Protein abundance in macrophages sorted from mouse spinal cord at the peak of EAE (1 to 232 of 8354)

Experimental autoimmune encephalomyelitis (EAE) is an induced autoimmune model of multiple sclerosis in which immune cells from the blood enter the spinal cord and cause inflammation and demyelination. Macrophages were isolated by fluorescence-activated cell sorting from the spinal cords of tdTomato reporter mice at the peak of disease. The reporter separates these cells from resident microglia, so the population is mainly myeloid cells recruited from the periphery.

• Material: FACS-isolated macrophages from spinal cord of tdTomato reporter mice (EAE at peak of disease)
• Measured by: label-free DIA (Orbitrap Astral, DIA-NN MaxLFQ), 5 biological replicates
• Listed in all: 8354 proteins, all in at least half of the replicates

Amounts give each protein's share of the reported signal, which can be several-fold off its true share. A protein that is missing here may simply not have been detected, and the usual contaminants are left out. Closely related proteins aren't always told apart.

gene name,share (%)
H2bc3,5.7
Actb,5.5
H4c1,3.8
Gapdh,2.2
Actbl2,2.1
H2ax,1.9
H3-5/H3-3a,1.5
H1-1,1.3
H1-2,1.2
H2ac4/H2ac6/H2ac7/…,1
Pkm,0.89
Eef1a1,0.88
Vim,0.77
Eno1,0.65
Ywhae,0.64
H1-3,0.59
Ldha,0.56
Coro1a,0.48
H1-4,0.48
Hspa8,0.44
Hsp90ab1,0.44
H1-5,0.43
Hmgb2,0.39
Pfn1,0.37
Tuba4a,0.37
Tuba1c,0.35
Hspa5,0.33
Anxa2,0.32
Ywhaz,0.3
Calr,0.3
Cfl1,0.3
Anxa5,0.3
Msn,0.3
Prdx5,0.29
Rac2,0.29
Ptma,0.29
H2-Ab1,0.27
Arg1,0.27
Hsp90b1,0.27
Cotl1,0.26
Lcp1,0.26
Eef2,0.26
Slc25a5,0.25
Tpi1,0.25
Ass1,0.25
Hnrnpa3,0.24
Ctsd,0.24
Pgam1,0.24
Ywhah,0.24
Actg1,0.24
Aldoa,0.23
Tubb4a,0.22
Slc25a4,0.22
Myh9,0.22
Tubb6,0.21
Pgk1,0.21
Atp5f1b,0.21
Capza2,0.21
Prdx1,0.21
Macroh2a1,0.21
Hmgb1,0.2
Nme1,0.2
Ran,0.2
Hnrnpu,0.2
Arpc4,0.2
Arpc1b,0.2
Tubb5,0.2
F13a1,0.19
Taldo1,0.19
Rab1a,0.19
Tgm2,0.18
H2az1/H2az2,0.18
Plac8,0.17
Ctsb,0.17
Cap1,0.17
Ppia,0.17
Acta1,0.17
Rps27a,0.17
Eif4a1,0.16
Pgd,0.16
Rps16,0.16
Ywhab,0.16
Lmnb1,0.15
Rps18,0.15
Capzb,0.15
Pnp,0.15
Psap,0.15
Rab14,0.15
Gpi,0.15
Actr3,0.15
Samhd1,0.14
Hnrnpa2b1,0.14
Actr2,0.14
Srsf2,0.14
H2-Aa,0.14
Tkt,0.14
Hsp90aa1,0.14
Atp5f1a,0.14
P4hb,0.13
Rpl11,0.13
Arpc2,0.13
Lgals3,0.13
Rps8,0.13
Cdc42,0.13
Gdi2,0.13
Rab7a,0.13
Fabp5,0.13
Myl6,0.13
Arhgdib,0.12
Rpl6,0.12
H2-K1,0.12
Ywhag,0.12
Rps4x,0.12
Slc25a3,0.12
Pdia3,0.12
Wdr1,0.12
Rap1a,0.12
Tpm3,0.12
Lyz2,0.12
Stat1,0.12
Ppib,0.12
Calm1/Calm2/Calm3,0.12
Ctsc,0.11
Gbp2,0.11
Rplp0,0.11
Vdac2,0.11
Rpl7a,0.11
H2-T23,0.11
Ctsz,0.11
Ncl,0.11
Rpl7,0.11
Mtco2,0.11
Cltc,0.11
Gnb1,0.11
Sfpq,0.11
Ptpn6,0.11
Plp1,0.11
Rps3,0.11
Rac1,0.11
Tubb3,0.11
Mdh1,0.11
Srsf4,0.1
Rpl10a,0.1
Rps3a,0.1
Itgb2,0.1
Rps9,0.1
Rhoc,0.1
Rps2,0.1
Arf5,0.1
Gsn,0.098
Rpl27a,0.097
Gnai2,0.097
Flna,0.096
Rack1,0.096
Hexb,0.095
Rpl3,0.095
Lamp1,0.094
Rpl14,0.094
Iqgap1,0.094
Sdad1,0.094
Anxa4,0.094
Rps15a,0.094
Arpc5,0.093
Lgals1,0.092
Rpl26,0.091
Anxa6,0.09
Mndal,0.09
Esd,0.089
Rpl15,0.087
Sh3bgrl3,0.086
Rpl22,0.086
P01864,0.086
Rps11,0.086
Tmsb4x,0.085
Rps23,0.085
H2-D1,0.085
Npm1,0.084
Mbp,0.084
Coro1b,0.084
Anp32b,0.083
Tapbp,0.082
Baz2a,0.082
Set,0.082
Idh1,0.081
Alox5ap,0.081
Arhgdia,0.08
Vdac1,0.08
Rpl10,0.079
Prdx2,0.079
Rab11b,0.079
Canx,0.078
Ifi204,0.078
Cndp2,0.078
Arf2,0.078
G6pdx,0.078
Anp32a,0.078
Rpl18,0.078
Gda,0.077
Eif4a3,0.077
Hnrnpf,0.077
Capg,0.077
Tbrg4,0.077
Psme2,0.076
H2ac20/Hist2h2aa1,0.076
Rpl27,0.076
Eef1g,0.076
Pitpna,0.075
Eno3,0.075
Rnh1,0.075
Ddx5,0.075
Pcbp1,0.074
Cs,0.074
Rpl24,0.074
Rps25,0.074
Tln1,0.074
Anxa1,0.073
Rps6,0.073
Pld4,0.073
Ifi205a,0.072
Hcls1,0.072
Vcp,0.072
Ptbp1,0.072
Ywhaq,0.072
S100a4,0.072
Cdkal1,0.071
Rpl8,0.071
Rab5c,0.071
Cyrib,0.07
Ddx39b,0.07
Rpl21,0.07
Pfkp,0.069
Clic1,0.069

Arginase-1 and argininosuccinate synthase rank high, as do the MHC class II chain H2-Ab1 and vimentin. Glycolytic enzymes (Pkm, Eno1, Ldha, Tpi1, Pgam1) are also prominent. Together these point to activated, antigen-presenting macrophages with high glycolytic activity.